## Proteins in extracellular vesicles from bronchoalveolar lavage fluid of healthy adults [1-155 of 465]

Bronchoalveolar lavage washes the small airways and alveoli with saline, and it recovers cells, secreted proteins and extracellular vesicles released by lung and immune cells. The vesicles were enriched from cleared, concentrated lavage fluid by size-exclusion chromatography. They come from healthy adults without lung disease, most of whom were ex-smokers, and were measured by label-free data-independent mass spectrometry.

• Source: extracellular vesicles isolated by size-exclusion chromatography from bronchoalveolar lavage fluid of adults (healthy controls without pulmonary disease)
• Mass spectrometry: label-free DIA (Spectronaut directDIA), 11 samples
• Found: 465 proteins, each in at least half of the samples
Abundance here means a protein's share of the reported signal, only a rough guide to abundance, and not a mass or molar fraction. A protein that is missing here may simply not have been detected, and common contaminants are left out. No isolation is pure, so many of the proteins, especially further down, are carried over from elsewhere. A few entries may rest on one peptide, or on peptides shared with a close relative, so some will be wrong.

1. LGALS3BP (Galectin-3-binding protein): 3.7%, annotated in: secreted and extracellular space
2. SMIM22 (Small integral membrane protein 22): 2.6%, annotated in: membrane and late endosome
3. UBB/UBC/RPS27A/… (Polyubiquitin-B): 2.4%, annotated in: cytoplasm and nucleus
4. CD9 (CD9 antigen): 1.9%, annotated in: cell membrane and membrane
5. ALB (Albumin): 1.8%, annotated in: secreted
6. GPRC5A (Retinoic acid-induced protein 3): 1.6%, annotated in: cell membrane and cytoplasmic vesicle membrane
7. SFTPD (Pulmonary surfactant-associated protein D): 1.6%, annotated in: secreted and extracellular space
8. CYSTM1 (Cysteine-rich and transmembrane domain-containing protein 1): 1.4%, detected in 10 of 11, annotated in: membrane
9. MUC1 (Mucin-1): 1.3%, annotated in: apical cell membrane and secreted
10. TSPAN14 (Tetraspanin-14): 1.2%, detected in 8 of 11, annotated in: cell membrane
11. CD59 (CD59 glycoprotein): 0.92%, annotated in: cell membrane and secreted
12. RPLP0/RPLP0P6 (Large ribosomal subunit protein uL10): 0.78%, annotated in: nucleus and cytoplasm
13. TSPAN1 (Tetraspanin-1): 0.7%, annotated in: cell membrane and lysosome
14. ANXA2 (Annexin A2): 0.7%, annotated in: secreted and extracellular space
15. ACTG1 (Actin, cytoplasmic 2): 0.69%, annotated in: cytoplasm and cytoskeleton
16. ALDH3B1 (Aldehyde dehydrogenase family 3 member B1): 0.64%, annotated in: cell membrane
17. TMBIM1 (Protein lifeguard 3): 0.64%, annotated in: membrane and lysosome
18. TMEM198 (Transmembrane protein 198): 0.63%, detected in 10 of 11, annotated in: membrane and cell membrane
19. SUSD2 (Sushi domain-containing protein 2): 0.6%, annotated in: cell membrane
20. SDCBP (Syntenin-1): 0.6%, annotated in: cell junction and focal adhesion
21. ACTBL2 (Beta-actin-like protein 2): 0.59%, detected in 9 of 11, annotated in: cytoplasm and cytoskeleton
22. ANXA5 (Annexin A5): 0.59%
23. ACTA2/ACTG2 (Actin, aortic smooth muscle): 0.56%, annotated in: cytoplasm and cytoskeleton
24. IGKC (Immunoglobulin kappa constant): 0.55%, detected in 10 of 11, annotated in: secreted and cell membrane
25. HLA-DQA2 (HLA class II histocompatibility antigen, DQ alpha 2 chain): 0.55%, detected in 10 of 11, annotated in: cell membrane and endoplasmic reticulum
26. AQP1 (Aquaporin-1): 0.53%, annotated in: cell membrane
27. CD81 (CD81 antigen): 0.53%, annotated in: cell membrane and basolateral cell membrane
28. KRT19 (Keratin, type I cytoskeletal 19): 0.53%
29. GNB2 (Guanine nucleotide-binding protein G(I)/G(S)/G(T) subunit beta-2): 0.51%, annotated in: cytoplasm and perinuclear region
30. IGLC2/IGLC3 (Immunoglobulin lambda constant 2): 0.5%, annotated in: secreted and cell membrane
31. HLA-DRB1 (HLA class II histocompatibility antigen, DRB1 beta chain): 0.5%, annotated in: cell membrane and endoplasmic reticulum
32. IGHG1 (Immunoglobulin heavy constant gamma 1): 0.49%, annotated in: secreted and cell membrane
33. ICAM1 (Intercellular adhesion molecule 1): 0.48%, detected in 10 of 11, annotated in: membrane
34. STOM (Stomatin): 0.47%, annotated in: cell membrane and cytoplasm
35. MSN (Moesin): 0.47%, annotated in: cell membrane and cytoplasm
36. SLC34A2 (Sodium-dependent phosphate transport protein 2B): 0.47%, annotated in: apical cell membrane
37. IGHA2 (Immunoglobulin heavy constant alpha 2): 0.46%, annotated in: secreted and cell membrane
38. ANXA1 (Annexin A1): 0.44%, annotated in: nucleus and cytoplasm
39. CDC42 (Cell division control protein 42 homolog): 0.43%, annotated in: cell membrane and cytoplasm
40. RDX (Radixin): 0.42%, annotated in: cell membrane and cytoplasm
41. GLIPR2 (Golgi-associated plant pathogenesis-related protein 1): 0.41%, detected in 10 of 11, annotated in: Golgi
42. RAC1 (Ras-related C3 botulinum toxin substrate 1): 0.4%, annotated in: cell membrane and melanosome
43. SLC44A4 (Choline transporter-like protein 4): 0.4%, annotated in: membrane and apical cell membrane
44. HSD17B4 (Peroxisomal multifunctional enzyme type 2): 0.39%, annotated in: peroxisome
45. CACNA2D2 (Voltage-dependent calcium channel subunit alpha-2/delta-2): 0.39%, annotated in: membrane
46. CLIC1 (Chloride intracellular channel protein 1): 0.39%, annotated in: nucleus and cytoplasm
47. EHD3 (EH domain-containing protein 3): 0.39%, annotated in: recycling endosome membrane and cell membrane
48. CYBRD1 (Plasma membrane ascorbate-dependent reductase CYBRD1): 0.38%, detected in 10 of 11, annotated in: cell membrane and apical cell membrane
49. GNB1 (Guanine nucleotide-binding protein G(I)/G(S)/G(T) subunit beta-1): 0.38%
50. CIB1 (Calcium and integrin-binding protein 1): 0.37%, annotated in: membrane and cell membrane
51. SRCIN1 (SRC kinase signaling inhibitor 1): 0.37%, annotated in: cytoplasm and cytoskeleton
52. IGHA1 (Immunoglobulin heavy constant alpha 1): 0.36%, detected in 10 of 11, annotated in: secreted and cell membrane
53. EZR (Ezrin): 0.36%, annotated in: apical cell membrane and cell projection
54. CD36 (Platelet glycoprotein 4): 0.34%, detected in 10 of 11, annotated in: cell membrane and membrane raft
55. HLA-DRA (HLA class II histocompatibility antigen, DR alpha chain): 0.34%, annotated in: cell membrane and endoplasmic reticulum
56. ANXA11 (Annexin A11): 0.34%, annotated in: cytoplasm and melanosome
57. RRAS (Ras-related protein R-Ras): 0.33%, annotated in: cell membrane
58. PRDX5 (Peroxiredoxin-5, mitochondrial): 0.33%, annotated in: mitochondrion and cytoplasm
59. HLA-DPA1 (HLA class II histocompatibility antigen, DP alpha 1 chain): 0.33%, detected in 10 of 11, annotated in: cell membrane and endoplasmic reticulum
60. RAP1A (Ras-related protein Rap-1A): 0.32%, annotated in: cell membrane and cytoplasm
61. GSTA1 (Glutathione S-transferase A1): 0.31%, annotated in: cytoplasm
62. CD55 (Complement decay-accelerating factor): 0.3%, annotated in: cell membrane and secreted
63. STEAP4 (Metalloreductase STEAP4): 0.3%, detected in 10 of 11, annotated in: cell membrane and Golgi
64. ANXA4 (Annexin A4): 0.29%, annotated in: zymogen granule membrane
65. BPIFA1 (BPI fold-containing family A member 1): 0.29%, annotated in: secreted
66. PDCD6 (Programmed cell death protein 6): 0.29%, annotated in: endoplasmic reticulum and cytoplasmic vesicle
67. GNAI2 (Guanine nucleotide-binding protein G(i) subunit alpha-2): 0.29%, annotated in: cytoplasm and cytoskeleton
68. ARF1 (ADP-ribosylation factor 1): 0.28%, detected in 10 of 11, annotated in: Golgi and synapse
69. EPS8L2 (Epidermal growth factor receptor kinase substrate 8-like protein 2): 0.28%, annotated in: cytoplasm and cell projection
70. PDCD6IP (Programmed cell death 6-interacting protein): 0.28%, annotated in: cytoplasm and cytosol
71. IGLV3-19 (Immunoglobulin lambda variable 3-19): 0.28%, detected in 9 of 11, annotated in: secreted and cell membrane
72. ALPL (Alkaline phosphatase, tissue-nonspecific isozyme): 0.28%, annotated in: cell membrane and extracellular vesicle membrane
73. TM4SF1 (Transmembrane 4 L6 family member 1): 0.27%, detected in 10 of 11, annotated in: membrane
74. PRDX1 (Peroxiredoxin-1): 0.27%, annotated in: cytoplasm and melanosome
75. MAL2 (Protein MAL2): 0.27%, detected in 7 of 11, annotated in: cell membrane and apical cell membrane
76. CLDN3 (Claudin-3): 0.26%, detected in 8 of 11, annotated in: cell junction and tight junction
77. GPRC5C (G-protein coupled receptor family C group 5 member C): 0.26%, detected in 10 of 11, annotated in: cell membrane and cytoplasmic vesicle membrane
78. GNA11 (Guanine nucleotide-binding protein subunit alpha-11): 0.26%, annotated in: cell membrane and cytoplasm
79. SRC (Proto-oncogene tyrosine-protein kinase Src): 0.26%, annotated in: cell membrane and mitochondrion
80. GNAQ (Guanine nucleotide-binding protein G(q) subunit alpha): 0.26%, annotated in: cell membrane and Golgi
81. S100A6 (Protein S100-A6): 0.25%, annotated in: nucleus and cytoplasm
82. GSTP1 (Glutathione S-transferase P): 0.25%, annotated in: cytoplasm and mitochondrion
83. RHOC (Rho-related GTP-binding protein RhoC): 0.25%, annotated in: cell membrane and cleavage furrow
84. S100A11 (Protein S100-A11): 0.25%, annotated in: cytoplasm and nucleus
85. PPIA (Peptidyl-prolyl cis-trans isomerase A): 0.25%, annotated in: cytoplasm and secreted
86. LGALS3 (Galectin-3): 0.25%, annotated in: cytoplasm and nucleus
87. TMC5 (Transmembrane channel-like protein 5): 0.25%, annotated in: membrane
88. LAMP3 (Lysosome-associated membrane glycoprotein 3): 0.25%, detected in 8 of 11, annotated in: cell surface and lysosome
89. IGKV3-20 (Immunoglobulin kappa variable 3-20): 0.24%, detected in 10 of 11, annotated in: secreted and cell membrane
90. PRDX6 (Peroxiredoxin-6): 0.24%, detected in 10 of 11, annotated in: cytoplasm and lysosome
91. CAPS (Calcyphosin): 0.24%, detected in 10 of 11, annotated in: cytoplasm
92. IST1 (IST1 homolog): 0.24%, annotated in: cytoplasmic vesicle and cytoplasm
93. RAB5C (Ras-related protein Rab-5C): 0.24%, annotated in: cell membrane and early endosome membrane
94. EPS8 (Epidermal growth factor receptor kinase substrate 8): 0.24%, annotated in: cytoplasm and cell cortex
95. FABP5 (Fatty acid-binding protein 5): 0.23%, annotated in: cytoplasm and nucleus
96. HSPA1A/HSPA1B (Heat shock 70 kDa protein 1A): 0.23%, annotated in: cytoplasm and nucleus
97. FOLR1 (Folate receptor alpha): 0.23%, detected in 10 of 11, annotated in: cell membrane and apical cell membrane
98. GNG12 (Guanine nucleotide-binding protein G(I)/G(S)/G(O) subunit gamma-12): 0.23%, annotated in: cell membrane
99. BAIAP2 (BAR/IMD domain-containing adapter protein 2): 0.23%, annotated in: cytoplasm and membrane
100. TSG101 (Tumor susceptibility gene 101 protein): 0.23%, annotated in: cytoplasm and early endosome membrane
101. S100A10 (Protein S100-A10): 0.22%, detected in 10 of 11
102. HP (Haptoglobin): 0.22%, detected in 9 of 11, annotated in: secreted
103. PROM1 (Prominin-1): 0.22%, annotated in: apical cell membrane and cell projection
104. CLDN18 (Claudin-18): 0.22%, annotated in: cell junction and tight junction
105. RAB11B (Ras-related protein Rab-11B): 0.21%, annotated in: recycling endosome membrane and cytoplasmic vesicle
106. TXN (Thioredoxin): 0.21%, annotated in: nucleus and cytoplasm
107. OLFM4 (Olfactomedin-4): 0.21%, detected in 8 of 11, annotated in: secreted and extracellular space
108. CD47 (Leukocyte surface antigen CD47): 0.2%, detected in 8 of 11, annotated in: cell membrane
109. CALM1/CALM2/CALM3 (Calmodulin-1): 0.2%, annotated in: cytoplasm and cytoskeleton
110. MYO1C (Unconventional myosin-Ic): 0.2%, annotated in: cytoplasm and nucleus
111. EHD2 (EH domain-containing protein 2): 0.19%, annotated in: cell membrane and membrane
112. TPPP3 (Tubulin polymerization-promoting protein family member 3): 0.19%, annotated in: cytoplasm and cytoskeleton
113. SMIM5 (Small integral membrane protein 5): 0.19%, detected in 10 of 11, annotated in: membrane
114. NHERF1 (Na(+)/H(+) exchange regulatory cofactor NHE-RF1): 0.19%, annotated in: cytoplasm and apical cell membrane
115. RAB7A (Ras-related protein Rab-7a): 0.19%, detected in 10 of 11, annotated in: cytoplasmic vesicle and phagosome membrane
116. ALDH1A1 (Aldehyde dehydrogenase 1A1): 0.19%, detected in 10 of 11, annotated in: cytoplasm and cytosol
117. CLIC3 (Chloride intracellular channel protein 3): 0.19%, annotated in: nucleus and membrane
118. EEF1A1/EEF1A1P5 (Elongation factor 1-alpha 1): 0.19%, detected in 10 of 11, annotated in: cytoplasm and nucleus
119. TMC4 (Voltage-gated chloride channel TMC4): 0.19%, annotated in: membrane
120. CPNE3 (Copine-3): 0.19%, annotated in: nucleus and cytoplasm
121. TMEM125 (Transmembrane protein 125): 0.19%, annotated in: membrane
122. YWHAZ (14-3-3 protein zeta/delta): 0.18%, annotated in: cytoplasm and melanosome
123. CPNE2 (Copine-2): 0.18%, detected in 10 of 11, annotated in: cytoplasm and nucleus
124. NHERF2 (Na(+)/H(+) exchange regulatory cofactor NHE-RF2): 0.18%, annotated in: endomembrane system and nucleus
125. GNAS (Guanine nucleotide-binding protein G(s) subunit alpha isoforms short): 0.18%, detected in 9 of 11, annotated in: cell membrane
126. CPNE8 (Copine-8): 0.18%
127. ABCA3 (Phospholipid-transporting ATPase ABCA3): 0.18%, detected in 9 of 11, annotated in: endosome and multivesicular body membrane
128. KRT8 (Keratin, type II cytoskeletal 8): 0.18%, annotated in: cytoplasm and nucleus
129. DSTN (Destrin): 0.18%
130. ALDH2 (Aldehyde dehydrogenase, mitochondrial): 0.18%, detected in 10 of 11, annotated in: mitochondrion
131. SLC39A8 (Metal cation symporter ZIP8): 0.18%, annotated in: cell membrane and lysosome
132. C3 (Complement C3): 0.18%, annotated in: secreted and cell surface
133. GNG5 (Guanine nucleotide-binding protein G(I)/G(S)/G(O) subunit gamma-5): 0.17%, annotated in: cell membrane
134. CEACAM6 (Cell adhesion molecule CEACAM6): 0.17%, detected in 9 of 11, annotated in: cell membrane and apical cell membrane
135. SLC44A2 (Choline transporter-like protein 2): 0.17%, detected in 10 of 11, annotated in: cell membrane and mitochondrion
136. SELENBP1 (Methanethiol oxidase): 0.17%, annotated in: nucleus and cytoplasm
137. EHD4 (EH domain-containing protein 4): 0.17%, detected in 10 of 11, annotated in: early endosome membrane and recycling endosome membrane
138. ANXA7 (Annexin A7): 0.17%
139. IGHG2 (Immunoglobulin heavy constant gamma 2): 0.17%, detected in 7 of 11, annotated in: secreted and cell membrane
140. ACTB (Actin, cytoplasmic 1): 0.17%, detected in 7 of 11, annotated in: cytoplasm and cytoskeleton
141. PDCD10 (Programmed cell death protein 10): 0.17%, detected in 8 of 11, annotated in: cytoplasm and Golgi
142. GPM6A (Neuronal membrane glycoprotein M6-a): 0.17%, detected in 7 of 11, annotated in: cell membrane and cell projection
143. HSPA8 (Heat shock cognate 71 kDa protein): 0.17%, annotated in: cytoplasm and melanosome
144. PRKAR2A (cAMP-dependent protein kinase type II-alpha regulatory subunit): 0.17%, annotated in: cytoplasm and cell membrane
145. HLA-DPB1 (HLA class II histocompatibility antigen, DP beta 1 chain): 0.16%, annotated in: cell membrane and endoplasmic reticulum
146. ENO1 (Alpha-enolase): 0.16%, annotated in: cytoplasm and cell membrane
147. GAPDH (Glyceraldehyde-3-phosphate dehydrogenase): 0.16%, annotated in: cytoplasm and cytosol
148. BPIFB1 (BPI fold-containing family B member 1): 0.16%, detected in 10 of 11, annotated in: secreted
149. YWHAE (14-3-3 protein epsilon): 0.16%, detected in 10 of 11, annotated in: nucleus and cytoplasm
150. CD63 (CD63 antigen): 0.16%, annotated in: cell membrane and lysosome
151. UBL3 (Ubiquitin-like protein 3): 0.16%, annotated in: cell membrane
152. SLC6A14 (Sodium- and chloride-dependent neutral and basic amino acid transporter B(0+)): 0.16%, annotated in: membrane and apical cell membrane
153. CFL1 (Cofilin-1): 0.16%, annotated in: nucleus and cytoplasm
154. MUC4 (Mucin-4): 0.16%, annotated in: cell membrane and secreted
155. AK1 (Adenylate kinase isoenzyme 1): 0.16%, detected in 9 of 11, annotated in: cytoplasm

Classic vesicle proteins rank high, including the tetraspanins CD9, CD81, TSPAN14 and TSPAN1, syntenin-1 and several annexins. The lung lining shows through in surfactant protein D, mucin-1, the alveolar type II phosphate transporter SLC34A2 and aquaporin-1. Size-exclusion chromatography does not fully separate vesicles from soluble proteins, so albumin, immunoglobulins, haptoglobin and alpha-1-antitrypsin are co-isolated with them.